Lnx1 (E3 ubiquitin-protein ligase LNX) in Mus musculus

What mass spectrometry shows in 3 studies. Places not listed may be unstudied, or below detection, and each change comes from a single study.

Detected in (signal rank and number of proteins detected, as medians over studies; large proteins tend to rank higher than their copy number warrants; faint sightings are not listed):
- MIN6 cells  rank 4800 of 8300 (1 study)

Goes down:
- brain of C57BL/6J mice; 4 weeks vs 1 week of age: 1.7x (n=9)
- EpCAM+ colonic epithelial cells sorted from distal colon of C57BL/6 mice; wild-type C. rodentium-attached cells (6 dpi) vs uninfected: 1.7x (n=3)
- EpCAM+ colonic epithelial cells sorted from distal colon of C57BL/6 mice; CRM12 C. rodentium-attached cells (6 dpi) vs uninfected: 1.5x (n=3)
- kidney of C57BL/6J mice; 4 weeks vs 1 week of age: 1.7x (n=10)